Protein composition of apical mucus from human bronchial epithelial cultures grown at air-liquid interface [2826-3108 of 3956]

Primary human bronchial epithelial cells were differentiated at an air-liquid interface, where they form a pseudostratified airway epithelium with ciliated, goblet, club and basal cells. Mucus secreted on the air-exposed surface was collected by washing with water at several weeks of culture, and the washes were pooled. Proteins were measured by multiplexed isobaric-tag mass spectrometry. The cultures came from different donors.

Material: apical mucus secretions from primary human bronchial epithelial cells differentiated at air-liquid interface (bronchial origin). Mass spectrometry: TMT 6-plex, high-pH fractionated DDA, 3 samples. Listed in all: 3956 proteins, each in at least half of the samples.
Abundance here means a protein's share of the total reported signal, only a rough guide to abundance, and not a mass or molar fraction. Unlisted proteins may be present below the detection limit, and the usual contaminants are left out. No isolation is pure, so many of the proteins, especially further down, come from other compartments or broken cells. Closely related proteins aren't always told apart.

2826. FBXO2, F-box only protein 2: 8.3 ppm, annotated in: cytoplasm and microsome membrane
2827. ACAD8, Isobutyryl-CoA dehydrogenase, mitochondrial: 8.3 ppm, annotated in: mitochondrion
2828. PTPN1, Tyrosine-protein phosphatase non-receptor type 1: 8.2 ppm, annotated in: endoplasmic reticulum
2829. ATP5F1D, ATP synthase F(1) complex subunit delta, mitochondrial: 8.2 ppm, annotated in: mitochondrion
2830. DHX29, ATP-dependent RNA helicase DHX29: 8.2 ppm, annotated in: cytoplasm
2831. RELA, Transcription factor p65: 8.2 ppm, annotated in: nucleus and cytoplasm
2832. DERA, Deoxyribose-phosphate aldolase: 8.2 ppm, annotated in: cytoplasm and cytoplasmic granule
2833. SCLY, Selenocysteine lyase: 8.2 ppm, annotated in: cytoplasm and cytosol
2834. NMI, N-myc-interactor: 8.2 ppm, annotated in: cytoplasm and nucleus
2835. GFM1, Elongation factor G, mitochondrial: 8.1 ppm, annotated in: mitochondrion
2836. RALGAPA2, Ral GTPase-activating protein subunit alpha-2: 8.1 ppm, annotated in: cytoplasm
2837. GCHFR, GTP cyclohydrolase 1 feedback regulatory protein: 8.1 ppm, annotated in: nucleus and cytoplasm
2838. UBE2Z, Ubiquitin-conjugating enzyme E2 Z: 8.1 ppm, annotated in: cytoplasm and nucleus
2839. RTKN, Rhotekin: 8.1 ppm
2840. TSTD1, Thiosulfate:glutathione sulfurtransferase: 8.1 ppm, annotated in: cytoplasm and perinuclear region
2841. TIA1, Cytotoxic granule associated RNA binding protein TIA1: 8.1 ppm, annotated in: nucleus and cytoplasm
2842. NPEPL1, Probable aminopeptidase NPEPL1: 8.1 ppm
2843. REL, Proto-oncogene c-Rel: 8.1 ppm, annotated in: nucleus
2844. TMEM205, Transmembrane protein 205: 8.1 ppm, annotated in: membrane
2845. ACOT11, Acyl-coenzyme A thioesterase 11: 8.1 ppm, annotated in: mitochondrion and cytoplasm
2846. INF2, Inverted formin-2: 8 ppm, annotated in: cytoplasm and perinuclear region
2847. OSBPL9, Oxysterol-binding protein-related protein 9: 8 ppm, annotated in: late endosome membrane and Golgi
2848. DNAJB6, DnaJ homolog subfamily B member 6: 8 ppm, annotated in: cytoplasm and perinuclear region
2849. WDR11, WD repeat-containing protein 11: 8 ppm, annotated in: cytoplasm and cytoskeleton
2850. HLA-DPA1, HLA class II histocompatibility antigen, DP alpha 1 chain: 8 ppm, annotated in: cell membrane and endoplasmic reticulum
2851. PLBD1, Phospholipase B-like 1: 8 ppm, annotated in: lysosome
2852. FAM234A, Protein FAM234A: 8 ppm, annotated in: membrane
2853. LARP1, La-related protein 1: 8 ppm, annotated in: cytoplasm and cytoplasmic granule
2854. PCYT2, Ethanolamine-phosphate cytidylyltransferase: 8 ppm
2855. SLTM, SAFB-like transcription modulator: 7.9 ppm, annotated in: nucleus
2856. TAP2, Antigen peptide transporter 2: 7.9 ppm, annotated in: endoplasmic reticulum
2857. FKBP9, Peptidyl-prolyl cis-trans isomerase FKBP9: 7.9 ppm, annotated in: endoplasmic reticulum
2858. DGLUCY, D-glutamate cyclase, mitochondrial: 7.9 ppm, annotated in: mitochondrion
2859. CYB5B, Cytochrome b5 type B: 7.9 ppm, annotated in: mitochondrion
2860. CSTF1, Cleavage stimulation factor subunit 1: 7.9 ppm, annotated in: nucleus
2861. CCDC43, Coiled-coil domain-containing protein 43: 7.9 ppm
2862. FAHD1, Oxaloacetate tautomerase FAHD1, mitochondrial: 7.9 ppm, annotated in: mitochondrion and cytoplasm
2863. UBAP2L, Ubiquitin-associated protein 2-like: 7.9 ppm, annotated in: nucleus and chromosome
2864. TNFSF13, Tumor necrosis factor ligand superfamily member 13: 7.9 ppm, annotated in: secreted
2865. OGA, Protein O-GlcNAcase: 7.9 ppm, annotated in: nucleus and cytoplasm
2866. OSBPL7, Oxysterol-binding protein-related protein 7: 7.9 ppm, annotated in: cytoplasm and cytosol
2867. NUP214, Nuclear pore complex protein Nup214: 7.9 ppm, annotated in: nucleus and nuclear pore complex
2868. HDAC1, Histone deacetylase 1: 7.8 ppm, annotated in: nucleus
2869. SCAMP2, Secretory carrier-associated membrane protein 2: 7.8 ppm, annotated in: Golgi and recycling endosome membrane
2870. SDR16C5, Epidermal retinol dehydrogenase 2: 7.8 ppm, annotated in: endoplasmic reticulum
2871. DNAJB2, DnaJ homolog subfamily B member 2: 7.8 ppm, annotated in: cytoplasm and nucleus
2872. LACTB, Serine beta-lactamase-like protein LACTB, mitochondrial: 7.8 ppm, annotated in: mitochondrion
2873. CRAT, Carnitine O-acetyltransferase: 7.8 ppm, annotated in: endoplasmic reticulum and peroxisome
2874. ABHD11, sn-1-specific diacylglycerol lipase ABHD11: 7.8 ppm, annotated in: mitochondrion
2875. OSTF1, Osteoclast-stimulating factor 1: 7.8 ppm, annotated in: cytoplasm
2876. ARL3, ADP-ribosylation factor-like protein 3: 7.8 ppm, annotated in: Golgi and cytoplasm
2877. SEC63, Translocation protein SEC63 homolog: 7.8 ppm, annotated in: endoplasmic reticulum
2878. RSPH4A, Radial spoke head protein 4 homolog A: 7.8 ppm, annotated in: cytoplasm and cytoskeleton
2879. PEX11B, Peroxisomal membrane protein 11B: 7.8 ppm, annotated in: peroxisome
2880. ATXN10, Ataxin-10: 7.8 ppm, annotated in: cytoplasm and perinuclear region
2881. CC2D1B, Coiled-coil and C2 domain-containing protein 1B: 7.7 ppm, annotated in: nucleus
2882. MGAT4B, Alpha-1,3-mannosyl-glycoprotein 4-beta-N-acetylglucosaminyltransferase B: 7.7 ppm, annotated in: Golgi
2883. HMGA2, High mobility group protein HMGI-C: 7.7 ppm, annotated in: nucleus
2884. BCAS1, Breast carcinoma-amplified sequence 1: 7.7 ppm, annotated in: cytoplasm
2885. GSTM3, Glutathione S-transferase Mu 3: 7.7 ppm, annotated in: cytoplasm
2886. ADSL, Adenylosuccinate lyase: 7.7 ppm
2887. CNTN3, Contactin-3: 7.6 ppm, annotated in: cell membrane
2888. HBS1L, HBS1-like protein: 7.6 ppm, annotated in: cytoplasm
2889. CPNE8, Copine-8: 7.6 ppm
2890. ST3GAL1, CMP-N-acetylneuraminate-beta-galactosamide-alpha-2,3-sialyltransferase 1: 7.6 ppm, annotated in: Golgi and secreted
2891. GUK1, Guanylate kinase: 7.6 ppm, annotated in: photoreceptor inner segment and cytoplasm
2892. SERF2, Small EDRK-rich factor 2: 7.6 ppm
2893. SVIL, Supervillin: 7.6 ppm, annotated in: cell membrane and cytoplasm
2894. PDE12, 2',5'-phosphodiesterase 12: 7.6 ppm, annotated in: mitochondrion
2895. HDHD3, Haloacid dehalogenase-like hydrolase domain-containing protein 3: 7.6 ppm
2896. CCNYL1, Cyclin-Y-like protein 1: 7.6 ppm, annotated in: cell membrane
2897. CFAP52, Cilia- and flagella-associated protein 52: 7.6 ppm, annotated in: cytoplasm and cytoskeleton
2898. ACP6, Lysophosphatidic acid phosphatase type 6: 7.6 ppm, annotated in: mitochondrion
2899. PDGFC, Platelet-derived growth factor C: 7.6 ppm, annotated in: cytoplasm and cytosol
2900. AMPD2, AMP deaminase 2: 7.6 ppm
2901. HEXIM1, Protein HEXIM1: 7.6 ppm, annotated in: nucleus and cytoplasm
2902. GNPTG, N-acetylglucosamine-1-phosphotransferase subunit gamma: 7.5 ppm, annotated in: secreted and Golgi
2903. PMVK, Phosphomevalonate kinase: 7.5 ppm, annotated in: cytoplasm and cytosol
2904. TBRG4, FAST kinase domain-containing protein 4: 7.5 ppm, annotated in: mitochondrion
2905. SEPHS1, Selenide, water dikinase 1: 7.5 ppm, annotated in: cell membrane and nucleus
2906. TUB, Tubby protein homolog: 7.5 ppm, annotated in: cytoplasm and nucleus
2907. NUP85, Nuclear pore complex protein Nup85: 7.5 ppm, annotated in: nucleus and nuclear pore complex
2908. METRNL, Meteorin-like protein: 7.5 ppm, annotated in: secreted
2909. APOL1, Apolipoprotein L1: 7.5 ppm, annotated in: secreted
2910. BCAP29, B-cell receptor-associated protein 29: 7.5 ppm, annotated in: endoplasmic reticulum
2911. B3GAT3, Galactosylgalactosylxylosylprotein 3-beta-glucuronosyltransferase 3: 7.5 ppm, annotated in: Golgi
2912. PIP4K2B, Phosphatidylinositol 5-phosphate 4-kinase type-2 beta: 7.5 ppm, annotated in: endoplasmic reticulum and cell membrane
2913. DIS3L2, DIS3-like exonuclease 2: 7.5 ppm, annotated in: cytoplasm and p-body
2914. ACTL6A, Actin-like protein 6A: 7.5 ppm, annotated in: nucleus
2915. CES1, Liver carboxylesterase 1: 7.4 ppm, annotated in: endoplasmic reticulum and cytoplasm
2916. SCYL2, SCY1-like protein 2: 7.4 ppm, annotated in: cytoplasmic vesicle and clathrin-coated vesicle
2917. PAWR, PRKC apoptosis WT1 regulator protein: 7.4 ppm, annotated in: cytoplasm and nucleus
2918. IPO11, Importin-11: 7.4 ppm, annotated in: cytoplasm and nucleus
2919. TXNIP, Thioredoxin-interacting protein: 7.4 ppm, annotated in: cytoplasm and nucleus
2920. GOLM2, Protein GOLM2: 7.4 ppm, annotated in: membrane
2921. POLR1A, DNA-directed RNA polymerase I subunit RPA1: 7.4 ppm, annotated in: nucleus and nucleolus
2922. MGRN1, E3 ubiquitin-protein ligase MGRN1: 7.4 ppm, annotated in: early endosome and cytoplasm
2923. HINT2, Adenosine 5'-monophosphoramidase HINT2: 7.4 ppm, annotated in: mitochondrion
2924. MRPS22, Small ribosomal subunit protein mS22: 7.4 ppm, annotated in: mitochondrion
2925. RSPRY1, RING finger and SPRY domain-containing protein 1: 7.3 ppm, annotated in: secreted
2926. VAV2, Guanine nucleotide exchange factor VAV2: 7.3 ppm
2927. GIGYF2, GRB10-interacting GYF protein 2: 7.3 ppm
2928. HOOK1, Protein Hook homolog 1: 7.3 ppm, annotated in: cytoplasm and cytoskeleton
2929. DCTN6, Dynactin subunit 6: 7.3 ppm, annotated in: cytoplasm and cytoskeleton
2930. CHUK, Inhibitor of nuclear factor kappa-B kinase subunit alpha: 7.3 ppm, annotated in: cytoplasm and nucleus
2931. MBNL1, Muscleblind-like protein 1: 7.3 ppm, annotated in: nucleus and cytoplasm
2932. MROH1, Maestro heat-like repeat-containing protein family member 1: 7.3 ppm, annotated in: lysosome
2933. PRKCZ, Protein kinase C zeta type: 7.3 ppm, annotated in: cytoplasm and endosome
2934. KCTD12, BTB/POZ domain-containing protein KCTD12: 7.3 ppm, annotated in: presynaptic cell membrane and postsynaptic cell membrane
2935. CIMAP1B, Ciliary microtubule associated protein 1B: 7.3 ppm, annotated in: cell projection and cilium
2936. CYBRD1, Plasma membrane ascorbate-dependent reductase CYBRD1: 7.3 ppm, annotated in: cell membrane and apical cell membrane
2937. PRPF6, Pre-mRNA-processing factor 6: 7.2 ppm, annotated in: nucleus and nucleoplasm
2938. HCLS1, Hematopoietic lineage cell-specific protein: 7.2 ppm, annotated in: membrane and cytoplasm
2939. ELP1, Elongator complex protein 1: 7.2 ppm, annotated in: cytoplasm and nucleus
2940. PPP4R2, Serine/threonine-protein phosphatase 4 regulatory subunit 2: 7.2 ppm, annotated in: cytoplasm and cytoskeleton
2941. CBFB, Core-binding factor subunit beta: 7.2 ppm, annotated in: nucleus
2942. SIGMAR1, Sigma non-opioid intracellular receptor 1: 7.2 ppm, annotated in: nucleus and cytoplasmic vesicle
2943. ZMPSTE24, CAAX prenyl protease 1 homolog: 7.2 ppm, annotated in: endoplasmic reticulum and nucleus
2944. YARS2, Tyrosine--tRNA ligase, mitochondrial: 7.2 ppm, annotated in: mitochondrion
2945. PRR15, Proline-rich protein 15: 7.2 ppm
2946. RAB22A, Ras-related protein Rab-22A: 7.2 ppm, annotated in: endosome membrane and cell membrane
2947. HDAC6, Protein deacetylase HDAC6: 7.2 ppm, annotated in: cytoplasm and cytoskeleton
2948. DAP3, Small ribosomal subunit protein mS29: 7.2 ppm, annotated in: mitochondrion
2949. SEC13, Protein SEC13 homolog: 7.2 ppm, annotated in: cytoplasmic vesicle and copii-coated vesicle membrane
2950. UBE2R2, Ubiquitin-conjugating enzyme E2 R2: 7.1 ppm
2951. TLNRD1, Talin rod domain-containing protein 1: 7.1 ppm
2952. IFT81, Intraflagellar transport protein 81 homolog: 7.1 ppm, annotated in: cell projection and cilium
2953. SMOC1, SPARC-related modular calcium-binding protein 1: 7.1 ppm, annotated in: secreted and extracellular space
2954. OAS3, 2'-5'-oligoadenylate synthase 3: 7.1 ppm, annotated in: cytoplasm and nucleus
2955. GGPS1, Geranylgeranyl pyrophosphate synthase: 7.1 ppm, annotated in: cytoplasm and perinuclear region
2956. OSGEP, tRNA N6-adenosine threonylcarbamoyltransferase: 7.1 ppm, annotated in: cytoplasm and nucleus
2957. PCDHA7, Protocadherin alpha-7: 7 ppm, annotated in: cell membrane
2958. PDPR, Pyruvate dehydrogenase phosphatase regulatory subunit, mitochondrial: 7 ppm, annotated in: mitochondrion
2959. HM13, Signal peptide peptidase: 7 ppm, annotated in: endoplasmic reticulum and membrane
2960. EFL1, Elongation factor-like GTPase 1: 7 ppm
2961. LSS, Lanosterol synthase: 7 ppm, annotated in: endoplasmic reticulum
2962. SLC38A5, Sodium-coupled neutral amino acid transporter 5: 7 ppm, annotated in: cell membrane
2963. NDNF, Protein NDNF: 6.9 ppm, annotated in: secreted
2964. AK8, Adenylate kinase 8: 6.9 ppm, annotated in: cytoplasm and cytosol
2965. ATOX1, Copper transport protein ATOX1: 6.9 ppm
2966. HCAR3, Hydroxycarboxylic acid receptor 3: 6.9 ppm, annotated in: cell membrane
2967. MGAT3, Beta-1,4-mannosyl-glycoprotein 4-beta-N-acetylglucosaminyltransferase: 6.9 ppm, annotated in: Golgi
2968. VSNL1, Visinin-like protein 1: 6.9 ppm
2969. SLC35F6, Solute carrier family 35 member F6: 6.9 ppm, annotated in: mitochondrion and lysosome
2970. SF1, Splicing factor 1: 6.9 ppm, annotated in: nucleus
2971. ESRP2, Epithelial splicing regulatory protein 2: 6.9 ppm, annotated in: nucleus
2972. HMOX2, Heme oxygenase 2: 6.9 ppm, annotated in: microsome membrane and endoplasmic reticulum
2973. L2HGDH, L-2-hydroxyglutarate dehydrogenase, mitochondrial: 6.9 ppm, annotated in: mitochondrion
2974. TMED3, Transmembrane emp24 domain-containing protein 3: 6.8 ppm, annotated in: endoplasmic reticulum and Golgi
2975. B3GNT9, UDP-GlcNAc:betaGal beta-1,3-N-acetylglucosaminyltransferase 9: 6.8 ppm, annotated in: Golgi
2976. SRR, Serine racemase: 6.8 ppm
2977. NUDT4, Diphosphoinositol polyphosphate phosphohydrolase 2: 6.8 ppm, annotated in: cytoplasm
2978. CSPG4, Chondroitin sulfate proteoglycan 4: 6.8 ppm, annotated in: cell membrane and apical cell membrane
2979. PRPSAP2, Phosphoribosyl pyrophosphate synthase-associated protein 2: 6.8 ppm
2980. TBC1D17, TBC1 domain family member 17: 6.7 ppm, annotated in: cytoplasmic vesicle and autophagosome
2981. SH3KBP1, SH3 domain-containing kinase-binding protein 1: 6.7 ppm, annotated in: cytoplasm and cytoskeleton
2982. GDE1, Glycerophosphodiester phosphodiesterase 1: 6.7 ppm, annotated in: cell membrane and cytoplasmic vesicle membrane
2983. ABHD12, Lysophosphatidylserine lipase ABHD12: 6.7 ppm, annotated in: endoplasmic reticulum
2984. GOLGA2, Golgin subfamily A member 2: 6.7 ppm, annotated in: Golgi and endoplasmic reticulum
2985. LSM2, U6 snRNA-associated Sm-like protein LSm2: 6.7 ppm, annotated in: nucleus
2986. FBP2, Fructose-1,6-bisphosphatase isozyme 2: 6.6 ppm, annotated in: cell junction and cytoplasm
2987. VPS35L, VPS35 endosomal protein-sorting factor-like: 6.6 ppm, annotated in: membrane and endosome
2988. NAAA, N-acylethanolamine-hydrolyzing acid amidase: 6.6 ppm, annotated in: lysosome and membrane
2989. TBL1X, F-box-like/WD repeat-containing protein TBL1X: 6.6 ppm, annotated in: nucleus
2990. SARNP, SAP domain-containing ribonucleoprotein: 6.6 ppm, annotated in: nucleus
2991. APPL1, DCC-interacting protein 13-alpha: 6.6 ppm, annotated in: early endosome membrane and nucleus
2992. RBM39, RNA-binding protein 39: 6.6 ppm, annotated in: nucleus
2993. NEMF, Ribosome quality control complex subunit NEMF: 6.6 ppm, annotated in: cytoplasm and cytosol
2994. POLR2H, DNA-directed RNA polymerases I, II, and III subunit RPABC3: 6.6 ppm, annotated in: nucleus and nucleolus
2995. AIP, AH receptor-interacting protein: 6.6 ppm, annotated in: cytoplasm
2996. FBXW9, F-box/WD repeat-containing protein 9: 6.5 ppm
2997. NIPSNAP3A, Protein NipSnap homolog 3A: 6.5 ppm, annotated in: cytoplasm and cytosol
2998. NUP98, Nuclear pore complex protein Nup98-Nup96: 6.5 ppm, annotated in: nucleus and nuclear pore complex
2999. HERC4, Probable E3 ubiquitin-protein ligase HERC4: 6.5 ppm, annotated in: cytoplasm and cytosol
3000. MTREX, Exosome RNA helicase MTR4: 6.5 ppm, annotated in: nucleus and nucleoplasm
3001. AAMDC, Mth938 domain-containing protein: 6.5 ppm, annotated in: cytoplasm
3002. DIP2C, Disco-interacting protein 2 homolog C: 6.5 ppm
3003. PCDHA8, Protocadherin alpha-8: 6.5 ppm, annotated in: cell membrane
3004. SEC62, Translocation protein SEC62: 6.4 ppm, annotated in: endoplasmic reticulum
3005. SPATS2L, SPATS2-like protein: 6.4 ppm, annotated in: cytoplasm and nucleus
3006. NOS1AP, Carboxyl-terminal PDZ ligand of neuronal nitric oxide synthase protein: 6.4 ppm, annotated in: cell projection and filopodium
3007. ENSA, Alpha-endosulfine: 6.4 ppm, annotated in: cytoplasm
3008. SENP8, Sentrin-specific protease 8: 6.4 ppm
3009. UTRN, Utrophin: 6.4 ppm, annotated in: postsynaptic cell membrane and cytoplasm
3010. COG1, Conserved oligomeric Golgi complex subunit 1: 6.4 ppm, annotated in: Golgi
3011. ZDHHC2, Palmitoyltransferase ZDHHC2: 6.4 ppm, annotated in: postsynaptic density and postsynaptic recycling endosome membrane
3012. NPTN, Neuroplastin: 6.4 ppm, annotated in: cell membrane and postsynaptic density
3013. MRPL38, Large ribosomal subunit protein mL38: 6.3 ppm, annotated in: mitochondrion
3014. ST3GAL4, CMP-N-acetylneuraminate-beta-galactosamide-alpha-2,3-sialyltransferase 4: 6.3 ppm, annotated in: Golgi and secreted
3015. PRAF2, PRA1 family protein 2: 6.3 ppm, annotated in: endosome membrane
3016. TNFRSF21, Tumor necrosis factor receptor superfamily member 21: 6.3 ppm, annotated in: cell membrane
3017. RSPH9, Radial spoke head protein 9 homolog: 6.3 ppm, annotated in: cytoplasm and cytoskeleton
3018. CHD9NB, CHD9 neighbor protein: 6.3 ppm
3019. SELENOP, Selenoprotein P: 6.3 ppm, annotated in: secreted
3020. SLITRK6, SLIT and NTRK-like protein 6: 6.3 ppm, annotated in: cell membrane
3021. NAXD, ATP-dependent (S)-NAD(P)H-hydrate dehydratase: 6.3 ppm, annotated in: mitochondrion
3022. UCHL5, Ubiquitin carboxyl-terminal hydrolase isozyme L5: 6.3 ppm, annotated in: cytoplasm and nucleus
3023. HYAL1, Hyaluronidase-1: 6.3 ppm, annotated in: secreted and lysosome
3024. SRSF10, Serine/arginine-rich splicing factor 10: 6.3 ppm, annotated in: nucleus and cytoplasm
3025. NCS1, Neuronal calcium sensor 1: 6.3 ppm, annotated in: Golgi and postsynaptic density
3026. COG5, Conserved oligomeric Golgi complex subunit 5: 6.3 ppm, annotated in: cytoplasm and cytosol
3027. MITD1, MIT domain-containing protein 1: 6.3 ppm, annotated in: late endosome membrane and midbody
3028. MRPS27, Small ribosomal subunit protein mS27: 6.2 ppm, annotated in: cytoplasm and mitochondrion
3029. HCAR2, Hydroxycarboxylic acid receptor 2: 6.2 ppm, annotated in: cell membrane
3030. SLC1A1, Excitatory amino acid transporter 3: 6.2 ppm, annotated in: cell membrane and apical cell membrane
3031. PYCR1, Pyrroline-5-carboxylate reductase 1, mitochondrial: 6.2 ppm, annotated in: mitochondrion
3032. CYB561, Transmembrane ascorbate-dependent reductase CYB561: 6.2 ppm, annotated in: cytoplasmic vesicle and secretory vesicle
3033. TULP3, Tubby-related protein 3: 6.2 ppm, annotated in: nucleus and cell membrane
3034. THSD4, Thrombospondin type-1 domain-containing protein 4: 6.2 ppm, annotated in: secreted and extracellular space
3035. SH3BGRL2, SH3 domain-binding glutamic acid-rich-like protein 2: 6.2 ppm, annotated in: nucleus
3036. RBM12, RNA-binding protein 12: 6.2 ppm, annotated in: nucleus
3037. PLEKHA2, Pleckstrin homology domain-containing family A member 2: 6.2 ppm, annotated in: cytoplasm and cell membrane
3038. CLIP2, CAP-Gly domain-containing linker protein 2: 6.2 ppm, annotated in: cytoplasm and cytoskeleton
3039. TAX1BP1, Tax1-binding protein 1: 6.2 ppm, annotated in: cytoplasm and mitochondrion
3040. MOCS2, Molybdopterin synthase catalytic subunit: 6.2 ppm, annotated in: cytoplasm and cytosol
3041. PAPLN, Papilin: 6.1 ppm, annotated in: secreted
3042. LPCAT2, Lysophosphatidylcholine acyltransferase 2: 6.1 ppm, annotated in: endoplasmic reticulum and Golgi
3043. ATXN2L, Ataxin-2-like protein: 6.1 ppm, annotated in: membrane and cytoplasm
3044. FDX1, Adrenodoxin, mitochondrial: 6.1 ppm, annotated in: mitochondrion
3045. PPIH, Peptidyl-prolyl cis-trans isomerase H: 6.1 ppm, annotated in: nucleus and cytoplasm
3046. FRMD8, FERM domain-containing protein 8: 6.1 ppm, annotated in: cytoplasm and cytosol
3047. MINDY1, Ubiquitin carboxyl-terminal hydrolase MINDY-1: 6.1 ppm
3048. COASY, Bifunctional coenzyme A synthase: 6.1 ppm, annotated in: cytoplasm and mitochondrion
3049. LUZP1, Leucine zipper protein 1: 6.1 ppm, annotated in: cytoplasm and cytoskeleton
3050. LIMCH1, LIM and calponin homology domains-containing protein 1: 6.1 ppm, annotated in: cytoplasm and cytoskeleton
3051. CASP8, Caspase-8: 6.1 ppm, annotated in: cytoplasm and nucleus
3052. NOTCH3, Neurogenic locus notch homolog protein 3: 6.1 ppm, annotated in: cell membrane and nucleus
3053. SYK, Tyrosine-protein kinase SYK: 6 ppm, annotated in: cell membrane and cytoplasm
3054. SRPX, Sushi repeat-containing protein SRPX: 6 ppm, annotated in: cell surface
3055. COG4, Conserved oligomeric Golgi complex subunit 4: 6 ppm, annotated in: cytoplasm and cytosol
3056. ATP13A1, Endoplasmic reticulum transmembrane helix translocase: 6 ppm, annotated in: endoplasmic reticulum
3057. NUP205, Nuclear pore complex protein Nup205: 6 ppm, annotated in: nucleus and nuclear pore complex
3058. SCAMP1, Secretory carrier-associated membrane protein 1: 6 ppm, annotated in: Golgi and recycling endosome membrane
3059. MOB3A, MOB kinase activator 3A: 6 ppm
3060. VWA8, von Willebrand factor A domain-containing protein 8: 6 ppm, annotated in: mitochondrion and peroxisome
3061. SLC12A2, Solute carrier family 12 member 2: 6 ppm, annotated in: basolateral cell membrane
3062. TNS4, Tensin-4: 6 ppm, annotated in: cell junction and focal adhesion
3063. TOMM34, Mitochondrial import receptor subunit TOM34: 6 ppm, annotated in: cytoplasm and mitochondrion
3064. MAP3K5, Mitogen-activated protein kinase kinase kinase 5: 6 ppm, annotated in: cytoplasm and endoplasmic reticulum
3065. PCDHGA10, Protocadherin gamma-A10: 6 ppm, annotated in: cell membrane
3066. CYSRT1, Cysteine-rich tail protein 1: 5.9 ppm, annotated in: cornified envelope
3067. ROPN1L, Ropporin-1-like protein: 5.9 ppm, annotated in: cell projection and cilium
3068. EPN1, Epsin-1: 5.9 ppm, annotated in: cytoplasm and cell membrane
3069. SLC39A7, Zinc transporter SLC39A7: 5.9 ppm, annotated in: endoplasmic reticulum and Golgi
3070. TEAD2, Transcriptional enhancer factor TEF-4: 5.9 ppm, annotated in: nucleus
3071. RYR1, Ryanodine receptor 1: 5.9 ppm, annotated in: sarcoplasmic reticulum membrane
3072. NEDD4, E3 ubiquitin-protein ligase NEDD4: 5.9 ppm, annotated in: cytoplasm and nucleus
3073. TRAPPC3, Trafficking protein particle complex subunit 3: 5.9 ppm, annotated in: Golgi and endoplasmic reticulum
3074. PFDN1, Prefoldin subunit 1: 5.9 ppm
3075. VSIR, V-type immunoglobulin domain-containing suppressor of T-cell activation: 5.9 ppm, annotated in: cell membrane
3076. RMC1, Regulator of MON1-CCZ1 complex: 5.9 ppm, annotated in: lysosome and late endosome membrane
3077. ARHGEF10L, Rho guanine nucleotide exchange factor 10-like protein: 5.9 ppm, annotated in: cytoplasm
3078. ELMOD2, ELMO domain-containing protein 2: 5.9 ppm
3079. NDST1, Bifunctional heparan sulfate N-deacetylase/N-sulfotransferase 1: 5.9 ppm, annotated in: Golgi
3080. LHFPL2, LHFPL tetraspan subfamily member 2 protein: 5.9 ppm, annotated in: membrane
3081. PTK6, Protein-tyrosine kinase 6: 5.9 ppm, annotated in: cytoplasm and nucleus
3082. AKT2, RAC-beta serine/threonine-protein kinase: 5.9 ppm, annotated in: cytoplasm and nucleus
3083. SLC15A4, Solute carrier family 15 member 4: 5.9 ppm, annotated in: lysosome and endosome membrane
3084. BBS7, BBSome complex member BBS7: 5.9 ppm, annotated in: cell projection and cilium membrane
3085. PUM1, Pumilio homolog 1: 5.9 ppm, annotated in: cytoplasm and p-body
3086. DNAJC10, DnaJ homolog subfamily C member 10: 5.8 ppm, annotated in: endoplasmic reticulum
3087. PLEK2, Pleckstrin-2: 5.8 ppm, annotated in: cell projection and lamellipodium membrane
3088. ETFDH, Electron transfer flavoprotein-ubiquinone oxidoreductase, mitochondrial: 5.8 ppm, annotated in: mitochondrion
3089. PLXND1, Plexin-D1: 5.8 ppm, annotated in: cell membrane and cell projection
3090. SPTLC1, Serine palmitoyltransferase 1: 5.8 ppm, annotated in: endoplasmic reticulum
3091. LANCL2, LanC-like protein 2: 5.8 ppm, annotated in: nucleus and cytoplasm
3092. UBQLN2, Ubiquilin-2: 5.8 ppm, annotated in: cytoplasm and nucleus
3093. CDS1, Phosphatidate cytidylyltransferase 1: 5.8 ppm, annotated in: endoplasmic reticulum
3094. SLC5A1, Sodium/glucose cotransporter 1: 5.8 ppm, annotated in: apical cell membrane
3095. MRPL17, Large ribosomal subunit protein bL17m: 5.8 ppm, annotated in: mitochondrion
3096. HSD17B11, Estradiol 17-beta-dehydrogenase 11: 5.8 ppm, annotated in: endoplasmic reticulum and lipid droplet
3097. SETD7, Histone-lysine N-methyltransferase SETD7: 5.8 ppm, annotated in: nucleus and chromosome
3098. SMAP2, Stromal membrane-associated protein 2: 5.8 ppm, annotated in: cytoplasm
3099. MAP3K2, Mitogen-activated protein kinase kinase kinase 2: 5.8 ppm, annotated in: cytoplasm and nucleus
3100. ECM1, Extracellular matrix protein 1: 5.8 ppm
3101. FAM3A, Protein FAM3A: 5.7 ppm, annotated in: secreted
3102. RAPH1, Ras-associated and pleckstrin homology domains-containing protein 1: 5.7 ppm, annotated in: cell membrane and cell projection
3103. WDR13, WD repeat-containing protein 13: 5.7 ppm, annotated in: nucleus
3104. RUFY2, RUN and FYVE domain-containing protein 2: 5.7 ppm, annotated in: nucleus
3105. ENG, Endoglin: 5.7 ppm, annotated in: cell membrane
3106. MICALL2, MICAL-like protein 2: 5.7 ppm, annotated in: cell membrane and cell junction
3107. SMURF2, E3 ubiquitin-protein ligase SMURF2: 5.7 ppm, annotated in: nucleus and cytoplasm
3108. SERPINB11, Serpin B11: 5.7 ppm, annotated in: cytoplasm